== Trp53rkb MCG14605, isoform CRA_c in Mus musculus [Q543M9] ==

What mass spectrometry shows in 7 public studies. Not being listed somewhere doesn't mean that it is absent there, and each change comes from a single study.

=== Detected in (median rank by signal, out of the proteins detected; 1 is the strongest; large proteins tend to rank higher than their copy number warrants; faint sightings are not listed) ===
- T cells — rank 2700 of 4000 (1 study)
- anterior presomitic mesoderm — rank 4000 of 7500 (1 study)
- somites — rank 4200 of 7500 (1 study)
- prefrontal cortex — rank 3900 of 6200 (1 study)
- posterior presomitic mesoderm — rank 4200 of 7400 (1 study)
- embryonic fibroblasts — rank 4400 of 6900 (1 study)
- Th2 cells — rank 4900 of 7100 (1 study)
- hippocampus — rank 5600 of 8400 (1 study)

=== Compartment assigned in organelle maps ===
- cytoplasm — liver